== Bos taurus PXN (Paxillin) ==

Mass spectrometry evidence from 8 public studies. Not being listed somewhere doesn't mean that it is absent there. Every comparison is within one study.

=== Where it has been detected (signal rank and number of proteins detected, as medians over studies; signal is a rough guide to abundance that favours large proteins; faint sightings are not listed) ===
  kidney — rank 1000 of 5200 (1 study)
  granulosa cells — rank 1100 of 4100 (1 study)
  endometrial epithelial cells — rank 780 of 1700 (1 study)
  testis — rank 1700 of 4400 (1 study)
  MDBK cells — rank 1800 of 3100 (1 study)
  MDBK cells (Bos taurus with Caprine alphaherpesvirus 1) — rank 1800 of 3100 (1 study)
  anterior pituitary — rank 2200 of 3800 (1 study)
  arcuate nucleus — rank 2300 of 4300 (1 study)
  myoblasts — rank 3100 of 4800 (1 study)